## Mouse epididymal white fat under continuous isoflurane anesthesia compared with cervical dislocation

Epididymal fat was removed from fasted male C57BL/6J mice kept under continuous isoflurane anesthesia and compared with fat from mice killed by cervical dislocation before dissection. Under anesthesia the tissue keeps its blood supply until it is removed, while after cervical dislocation it becomes ischemic. Metabolites were measured by HILIC LC-MS in negative mode.

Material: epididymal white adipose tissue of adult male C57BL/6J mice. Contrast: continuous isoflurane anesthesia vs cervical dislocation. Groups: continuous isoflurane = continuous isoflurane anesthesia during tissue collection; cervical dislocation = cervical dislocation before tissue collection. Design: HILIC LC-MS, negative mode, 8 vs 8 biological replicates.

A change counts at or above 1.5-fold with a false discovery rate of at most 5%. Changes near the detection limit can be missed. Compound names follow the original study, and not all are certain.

Of 64 compounds tested, 2 were higher and 3 lower in “continuous isoflurane” than in “cervical dislocation”.

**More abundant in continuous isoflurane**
- 3-Phosphoglyceric acid; 1.8×
- Phosphocreatine; 1.7×

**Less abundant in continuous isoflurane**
- Succinic acid; 2.3×
- Uracil; 1.7×
- Lactic acid; 1.6×

Phosphocreatine and 3-phosphoglycerate are higher, and succinate and lactate lower, in fat taken under isoflurane. This fits less post-mortem ischemia, in which energy stores are drained and succinate and lactate build up. Ketamine and pentobarbital anesthesia share much of this pattern.